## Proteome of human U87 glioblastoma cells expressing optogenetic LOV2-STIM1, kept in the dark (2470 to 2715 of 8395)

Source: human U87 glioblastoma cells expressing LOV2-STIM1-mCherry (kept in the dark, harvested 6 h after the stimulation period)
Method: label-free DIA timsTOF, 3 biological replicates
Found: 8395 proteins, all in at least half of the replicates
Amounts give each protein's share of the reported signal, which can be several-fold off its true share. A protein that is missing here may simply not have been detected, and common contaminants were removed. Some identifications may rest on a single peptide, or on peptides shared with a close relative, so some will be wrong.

PREP (Prolyl endopeptidase): 72 ppm; VPS28 (Vacuolar protein sorting-associated protein 28 homolog): 72 ppm; BASP1 (Brain acid soluble protein 1): 72 ppm; DDB2 (DNA damage-binding protein 2): 72 ppm; DCTD (Deoxycytidylate deaminase): 72 ppm; RSRC2 (Arginine/serine-rich coiled-coil protein 2): 72 ppm; NFYB (Nuclear transcription factor Y subunit beta): 72 ppm; QTRT1 (Queuine tRNA-ribosyltransferase catalytic subunit 1): 72 ppm; VAT1L (Synaptic vesicle membrane protein VAT-1 homolog-like): 72 ppm; SRC (Proto-oncogene tyrosine-protein kinase Src): 72 ppm; CDC123 (Translation initiation factor eIF2 assembly protein): 72 ppm; MRPS22 (Small ribosomal subunit protein mS22): 72 ppm; PLAU (Urokinase-type plasminogen activator): 72 ppm.
SEC24B (Protein transport protein Sec24B): 72 ppm; NIP7 (60S ribosome subunit biogenesis protein NIP7 homolog): 72 ppm; MTCH1 (Mitochondrial carrier homolog 1): 71 ppm; POLR1F (DNA-directed RNA polymerase I subunit RPA43): 71 ppm; ASH2L (Set1/Ash2 histone methyltransferase complex subunit ASH2): 71 ppm; EDF1 (Endothelial differentiation-related factor 1): 71 ppm; CLGN (Calmegin): 71 ppm; NAPG (Gamma-soluble NSF attachment protein): 71 ppm; BAIAP2 (BAR/IMD domain-containing adapter protein 2): 71 ppm; KPNA3 (Importin subunit alpha-4): 71 ppm; ZNF326 (DBIRD complex subunit ZNF326): 71 ppm; TUBGCP2 (Gamma-tubulin complex component 2): 71 ppm; LYPLA2 (Acyl-protein thioesterase 2): 71 ppm.
BABAM2 (BRISC and BRCA1-A complex member 2): 71 ppm; ERAP2 (Endoplasmic reticulum aminopeptidase 2): 71 ppm; RABL3 (Rab-like protein 3): 71 ppm; MRPS2 (Small ribosomal subunit protein uS2m): 71 ppm; STK10 (Serine/threonine-protein kinase 10): 71 ppm; BAG5 (BAG family molecular chaperone regulator 5): 71 ppm; MFF (Mitochondrial fission factor): 71 ppm; DERL2 (Derlin-2): 71 ppm; LDLR (Low-density lipoprotein receptor): 71 ppm; MRPL45 (Large ribosomal subunit protein mL45): 71 ppm; PPP4R1 (Serine/threonine-protein phosphatase 4 regulatory subunit 1): 71 ppm; TCIRG1 (V-type proton ATPase 116 kDa subunit a 3): 71 ppm; NECTIN2 (Nectin-2): 71 ppm.
ADNP (Activity-dependent neuroprotector homeobox protein): 71 ppm; SLK (STE20-like serine/threonine-protein kinase): 71 ppm; VPS33A (Vacuolar protein sorting-associated protein 33A): 71 ppm; MMAB (Corrinoid adenosyltransferase MMAB): 71 ppm; FTO (Alpha-ketoglutarate-dependent dioxygenase FTO): 71 ppm; MPG (DNA-3-methyladenine glycosylase): 71 ppm; SNX12 (Sorting nexin-12): 70 ppm; GIGYF2 (GRB10-interacting GYF protein 2): 70 ppm; RNF185 (E3 ubiquitin-protein ligase RNF185): 70 ppm; NCBP1 (Nuclear cap-binding protein subunit 1): 70 ppm; EXOSC1 (Exosome complex component CSL4): 70 ppm; DDX49 (Probable ATP-dependent RNA helicase DDX49): 70 ppm; SLC4A1AP (Kanadaptin): 70 ppm.
MRPL49 (Large ribosomal subunit protein mL49): 70 ppm; METTL13 (eEF1A lysine and N-terminal methyltransferase): 70 ppm; HLA-DPA1 (HLA class II histocompatibility antigen, DP alpha 1 chain): 70 ppm; LGALS8 (Galectin-8): 70 ppm; SRPK1 (SRSF protein kinase 1): 70 ppm; TMA7 (Translation machinery-associated protein 7): 70 ppm; LRWD1 (Leucine-rich repeat and WD repeat-containing protein 1): 70 ppm; CPSF4 (Cleavage and polyadenylation specificity factor subunit 4): 70 ppm; ARL8A (ADP-ribosylation factor-like protein 8A): 70 ppm; SEC62 (Translocation protein SEC62): 70 ppm; PPP3CA (Protein phosphatase 3 catalytic subunit alpha): 69 ppm; CCDC86 (Coiled-coil domain-containing protein 86): 69 ppm; WDR82 (WD repeat-containing protein 82): 69 ppm.
PLAUR (Urokinase plasminogen activator surface receptor): 69 ppm; EIF2B5 (Translation initiation factor eIF2B subunit epsilon): 69 ppm; MRM1 (rRNA methyltransferase 1, mitochondrial): 69 ppm; FKBP15 (FK506-binding protein 15): 69 ppm; MCCC2 (Methylcrotonoyl-CoA carboxylase beta chain, mitochondrial): 69 ppm; DCAF13 (DDB1- and CUL4-associated factor 13): 69 ppm; LRRC15 (Leucine-rich repeat-containing protein 15): 69 ppm; URB1 (Nucleolar pre-ribosomal-associated protein 1): 69 ppm; SLC67A1 (Solute carrier family 67 member A1): 69 ppm; LARP4 (La-related protein 4): 69 ppm; CLASP1 (CLIP-associating protein 1): 69 ppm; DCTN4 (Dynactin subunit 4): 69 ppm; SACS (Sacsin): 69 ppm.
EXOC8 (Exocyst complex component 8): 69 ppm; DHRS7B (Dehydrogenase/reductase SDR family member 7B): 69 ppm; CCDC22 (Coiled-coil domain-containing protein 22): 69 ppm; GNL1 (Guanine nucleotide-binding protein-like 1): 69 ppm; COG1 (Conserved oligomeric Golgi complex subunit 1): 69 ppm; MAN1B1 (Endoplasmic reticulum mannosyl-oligosaccharide 1,2-alpha-mannosidase): 69 ppm; RRAGC (Ras-related GTP-binding protein C): 69 ppm; ANLN (Anillin): 69 ppm; SAP30BP (SAP30-binding protein): 69 ppm; ADI1 (Acireductone dioxygenase): 69 ppm; PTPN9 (Tyrosine-protein phosphatase non-receptor type 9): 68 ppm; RBM33 (RNA-binding protein 33): 68 ppm; MRPL33 (Large ribosomal subunit protein bL33m): 68 ppm.
WDR76 (WD repeat-containing protein 76): 68 ppm; PNPO (Pyridoxine-5'-phosphate oxidase): 68 ppm; INTS10 (Integrator complex subunit 10): 68 ppm; VPS53 (Vacuolar protein sorting-associated protein 53 homolog): 68 ppm; DDAH2 (Putative hydrolase DDAH2): 68 ppm; PDK1 ([Pyruvate dehydrogenase (acetyl-transferring)] kinase isozyme 1, mitochondrial): 68 ppm; USP8 (Ubiquitin carboxyl-terminal hydrolase 8): 68 ppm; SCYL1 (N-terminal kinase-like protein): 68 ppm; PLSCR1 (Phospholipid scramblase 1): 68 ppm; GATD1 (Glutamine amidotransferase-like class 1 domain-containing protein 1): 68 ppm; OSBP (Oxysterol-binding protein 1): 68 ppm; POLD1 (DNA polymerase delta catalytic subunit): 68 ppm; MYEF2 (Myelin expression factor 2): 68 ppm.
BYSL (Bystin): 68 ppm; TRIR (Telomerase RNA component interacting RNase): 68 ppm; ECSIT (Evolutionarily conserved signaling intermediate in Toll pathway, mitochondrial): 68 ppm; FOXK1 (Forkhead box protein K1): 68 ppm; NFYC (Nuclear transcription factor Y subunit gamma): 68 ppm; CC2D1A (Coiled-coil and C2 domain-containing protein 1A): 68 ppm; TMEM87A (Transmembrane protein 87A): 68 ppm; ARGLU1 (Arginine and glutamate-rich protein 1): 68 ppm; GBP2 (Guanylate-binding protein 2): 68 ppm; AK6 (Adenylate kinase isoenzyme 6): 68 ppm; APOBEC3C (DNA dC->dU-editing enzyme APOBEC-3C): 68 ppm; RND3 (Rho-related GTP-binding protein RhoE): 68 ppm; CEP170 (Centrosomal protein of 170 kDa): 67 ppm.
DHX37 (Probable ATP-dependent RNA helicase DHX37): 67 ppm; LUC7L (Putative RNA-binding protein Luc7-like 1): 67 ppm; LSM8 (U6 snRNA-associated Sm-like protein LSm8): 67 ppm; UTP14A (U3 small nucleolar RNA-associated protein 14 homolog A): 67 ppm; PRPF3 (U4/U6 small nuclear ribonucleoprotein Prp3): 67 ppm; CHMP2A (Charged multivesicular body protein 2a): 67 ppm; RAD50 (DNA repair protein RAD50): 67 ppm; GRB10 (Growth factor receptor-bound protein 10): 67 ppm; SRFBP1 (Serum response factor-binding protein 1): 67 ppm; TBCD (Tubulin-specific chaperone D): 67 ppm; HAX1 (HCLS1-associated protein X-1): 67 ppm; HFE (Hereditary hemochromatosis protein): 67 ppm; TRIP10 (Cdc42-interacting protein 4): 67 ppm.
PARG (Poly(ADP-ribose) glycohydrolase): 67 ppm; CCDC51 (Mitochondrial potassium channel): 67 ppm; GNPDA2 (Glucosamine-6-phosphate deaminase 2): 67 ppm; ARPP19 (cAMP-regulated phosphoprotein 19): 67 ppm; CHST14 (Carbohydrate sulfotransferase 14): 67 ppm; MRPL21 (Large ribosomal subunit protein bL21m): 67 ppm; SEH1L (Nucleoporin SEH1): 66 ppm; ALKBH5 (RNA demethylase ALKBH5): 66 ppm; TAB1 (TGF-beta-activated kinase 1 and MAP3K7-binding protein 1): 66 ppm; NUBP1 (Cytosolic Fe-S cluster assembly factor NUBP1): 66 ppm; MIX23 (Protein MIX23): 66 ppm; GOPC (Golgi-associated PDZ and coiled-coil motif-containing protein): 66 ppm; MFN2 (Mitofusin-2): 66 ppm.
UBE2K (Ubiquitin-conjugating enzyme E2 K): 66 ppm; WNK1 (Serine/threonine-protein kinase WNK1): 66 ppm; EPN1 (Epsin-1): 66 ppm; PICALM (Phosphatidylinositol-binding clathrin assembly protein): 66 ppm; ISCU (Iron-sulfur cluster assembly enzyme ISCU): 66 ppm; TRIP11 (Thyroid receptor-interacting protein 11): 66 ppm; FDXR (NADPH:adrenodoxin oxidoreductase, mitochondrial): 66 ppm; MOSPD2 (Motile sperm domain-containing protein 2): 66 ppm; BIN3 (Bridging integrator 3): 66 ppm; CPS1 (Carbamoyl-phosphate synthase [ammonia], mitochondrial): 66 ppm; GSTZ1 (Maleylacetoacetate isomerase): 66 ppm; CNOT3 (CCR4-NOT transcription complex subunit 3): 66 ppm; COG7 (Conserved oligomeric Golgi complex subunit 7): 66 ppm.
NECAP2 (Adaptin ear-binding coat-associated protein 2): 66 ppm; FAR1 (Fatty acyl-CoA reductase 1): 66 ppm; FKBP14 (Peptidyl-prolyl cis-trans isomerase FKBP14): 66 ppm; DUSP12 (Dual specificity protein phosphatase 12): 66 ppm; PPP6C (Serine/threonine-protein phosphatase 6 catalytic subunit): 66 ppm; WDR91 (WD repeat-containing protein 91): 66 ppm; MED15 (Mediator of RNA polymerase II transcription subunit 15): 66 ppm; SSR3 (Translocon-associated protein subunit gamma): 66 ppm; RIN1 (Ras and Rab interactor 1): 66 ppm; SEC16A (Protein transport protein Sec16A): 65 ppm; RHOG (Rho-related GTP-binding protein RhoG): 65 ppm; ACTR10 (Actin-related protein 10): 65 ppm; NDUFS4 (NADH dehydrogenase [ubiquinone] iron-sulfur protein 4, mitochondrial): 65 ppm.
ADSL (Adenylosuccinate lyase): 65 ppm; MYO18A (Unconventional myosin-XVIIIa): 65 ppm; ADAM10 (Disintegrin and metalloproteinase domain-containing protein 10): 65 ppm; RP2 (Protein XRP2): 65 ppm; NSFL1C (NSFL1 cofactor p47): 65 ppm; MAP7D1 (MAP7 domain-containing protein 1): 65 ppm; SNAP23 (Synaptosomal-associated protein 23): 65 ppm; MAP1S (Microtubule-associated protein 1S): 65 ppm; CBFB (Core-binding factor subunit beta): 65 ppm; TTC4 (Tetratricopeptide repeat protein 4): 65 ppm; SMCHD1 (Structural maintenance of chromosomes flexible hinge domain-containing protein 1): 65 ppm; EIF2B4 (Translation initiation factor eIF2B subunit delta): 65 ppm; PCID2 (PCI domain-containing protein 2): 65 ppm.
CIP2A (Protein CIP2A): 65 ppm; PAK4 (Serine/threonine-protein kinase PAK 4): 65 ppm; AFG2A (ATPase family gene 2 protein homolog A): 65 ppm; SYMPK (Symplekin): 65 ppm; ANTXR1 (Anthrax toxin receptor 1): 65 ppm; SETD3 (Actin-histidine N-methyltransferase): 65 ppm; CARM1 (Histone-arginine methyltransferase CARM1): 65 ppm; SLX9 (Ribosome biogenesis protein SLX9 homolog): 65 ppm; ERCC3 (General transcription and DNA repair factor IIH helicase/translocase subunit XPB): 65 ppm; NRBP1 (Nuclear receptor-binding protein): 65 ppm; POLR1A (DNA-directed RNA polymerase I subunit RPA1): 65 ppm; AEN (Apoptosis-enhancing nuclease): 65 ppm; ERAL1 (GTPase Era, mitochondrial): 65 ppm.
RNF181 (E3 ubiquitin-protein ligase RNF181): 65 ppm; KIF18B (Kinesin-like protein KIF18B): 65 ppm; MRE11 (Double-strand break repair protein MRE11): 65 ppm; OSBPL8 (Oxysterol-binding protein-related protein 8): 65 ppm; ACOX3 (Peroxisomal acyl-coenzyme A oxidase 3): 65 ppm; DAGLB (Diacylglycerol lipase-beta): 65 ppm; MAGED2 (Melanoma-associated antigen D2): 64 ppm; VPS35L (VPS35 endosomal protein-sorting factor-like): 64 ppm; THEM6 (Protein THEM6): 64 ppm; EVI5L (EVI5-like protein): 64 ppm; ARMCX1 (Armadillo repeat-containing X-linked protein 1): 64 ppm; GIT1 (ARF GTPase-activating protein GIT1): 64 ppm; TAGLN (Transgelin): 64 ppm.
MARK3 (MAP/microtubule affinity-regulating kinase 3): 64 ppm; RPAP3 (RNA polymerase II-associated protein 3): 64 ppm; NDUFA6 (NADH dehydrogenase [ubiquinone] 1 alpha subcomplex subunit 6): 64 ppm; ATP5F1E (ATP synthase F(1) complex subunit epsilon, mitochondrial): 64 ppm; NDUFB3 (NADH dehydrogenase [ubiquinone] 1 beta subcomplex subunit 3): 64 ppm; VPS37B (Vacuolar protein sorting-associated protein 37B): 64 ppm; TMEM184C (Transmembrane protein 184C): 64 ppm; EFNB2 (Ephrin-B2): 64 ppm; AGL (Glycogen debranching enzyme): 64 ppm; RAB3D (Ras-related protein Rab-3D): 64 ppm; SLC6A6 (Sodium- and chloride-dependent taurine transporter): 64 ppm; ERGIC3 (Endoplasmic reticulum-Golgi intermediate compartment protein 3): 64 ppm; PPP1R14B (Protein phosphatase 1 regulatory subunit 14B): 64 ppm.
PPAN (Suppressor of SWI4 1 homolog): 64 ppm; ABCB8 (Mitochondrial potassium channel ATP-binding subunit): 64 ppm; TOX4 (TOX high mobility group box family member 4): 64 ppm; GBF1 (Golgi-specific brefeldin A-resistance guanine nucleotide exchange factor 1): 64 ppm; PPOX (Protoporphyrinogen oxidase): 64 ppm; NELFCD (Negative elongation factor C/D): 64 ppm; EARS2 (Nondiscriminating glutamyl-tRNA synthetase EARS2, mitochondrial): 64 ppm; TWF1 (Twinfilin-1): 64 ppm; KIF13B (Kinesin-like protein KIF13B): 64 ppm; SMARCB1 (SWI/SNF-related matrix-associated actin-dependent regulator of chromatin subfamily B member 1): 64 ppm; MRPS15 (Small ribosomal subunit protein uS15m): 64 ppm; PTDSS1 (Phosphatidylserine synthase 1): 64 ppm; GRK2 (Beta-adrenergic receptor kinase 1): 63 ppm.
ZNF865 (Zinc finger protein 865): 63 ppm; GLRX2 (Glutaredoxin-2, mitochondrial): 63 ppm; PXK (PX domain-containing protein kinase-like protein): 63 ppm; TRIM56 (E3 ubiquitin-protein ligase TRIM56): 63 ppm; NDUFAF1 (Complex I intermediate-associated protein 30, mitochondrial): 63 ppm; MIPEP (Mitochondrial intermediate peptidase): 63 ppm; TMEM14C (Transmembrane protein 14C): 63 ppm; HEATR3 (HEAT repeat-containing protein 3): 63 ppm; RASA3 (Ras GTPase-activating protein 3): 63 ppm; CLCC1 (Chloride channel CLIC-like protein 1): 63 ppm; KRTCAP2 (Dolichyl-diphosphooligosaccharide--protein glycosyltransferase subunit KCP2): 63 ppm; ALG1 (Chitobiosyldiphosphodolichol beta-mannosyltransferase): 63 ppm.